Title: Equus caballus PROS1 – Vitamin K-dependent protein S

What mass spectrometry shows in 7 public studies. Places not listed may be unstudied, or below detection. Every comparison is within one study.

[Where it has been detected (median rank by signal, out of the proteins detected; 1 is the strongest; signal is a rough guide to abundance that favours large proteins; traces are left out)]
* articular cartilage  no. 120 of 3000 (1 study)
* seminal plasma  no. 130 of 550 (1 study)
* synovial fluid  no. 320 of 670 (1 study)
* superficial digital flexor tendon  no. 1500 of 4600 (1 study)
* deep digital flexor tendon  no. 1400 of 3900 (1 study)
* common digital extensor tendon  no. 1500 of 3800 (1 study)
* left atrium  no. 2300 of 3500 (2 studies, 1500 to 3100)
* right atrium  no. 2600 of 4800 (1 study)

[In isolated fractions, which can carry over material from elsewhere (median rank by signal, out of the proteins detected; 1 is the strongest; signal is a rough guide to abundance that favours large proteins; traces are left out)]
* blood plasma, depleted of abundant proteins  no. 87 of 930 (1 study)